ddo-2 (D-aspartate oxidase 2) in Caenorhabditis elegans [Q19564]

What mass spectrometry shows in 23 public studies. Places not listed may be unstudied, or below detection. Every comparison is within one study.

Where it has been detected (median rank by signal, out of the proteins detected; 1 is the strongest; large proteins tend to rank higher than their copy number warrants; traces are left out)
• whole animal | #1300 of 4700 (4 studies, 1000 to 1700)
• gravid adult | #1300 of 3400 (1 study)
• intestine | #1200 of 2100 (1 study)
• young adult | #1900 of 5200 (2 studies, 1600 to 2300)
• L4 larva | #2200 of 6000 (1 study)
• adult worm | #1400 of 2100 (1 study)
• whole organism | #2100 of 4500 (5 studies, 1900 to 2700)
• whole body | #2500 of 5100 (6 studies, 1100 to 3500)

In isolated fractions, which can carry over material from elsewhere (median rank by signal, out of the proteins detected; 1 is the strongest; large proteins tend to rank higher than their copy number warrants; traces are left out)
• whole animal, insoluble fraction | #1100 of 3900 (1 study)

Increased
• 200 µg/mL silica nanoparticles vs water mock control, in whole 4-day-old adult Caenorhabditis elegans EG1285 unc-47p::GFP GABAergic reporter worms: 1.6× (n=6)

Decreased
• day 6 vs day 0, wild type, in insoluble protein aggregates from Caenorhabditis elegans: 2.6× (n=3)
• added Sip1 vs no added chaperone, in soluble fraction of lysate from non-synchronized hsp-17 deletion Caenorhabditis elegans heated at 37 °C: 1.8× (n=4)
• day 15 vs day 1 of adulthood, wild type, in whole adult C. elegans worms: 2.1× (n=4)
• vhl-1(ok161) mutant vs wild type, in young adult Caenorhabditis elegans worms: 2.4× (n=3)

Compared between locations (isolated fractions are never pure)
• gonad vs intestine, tissue pooled from five worms, in Caenorhabditis elegans: quantified only in intestine, 5 worms (n=4)
• gonad vs intestine, in Caenorhabditis elegans: quantified only in intestine (n=3)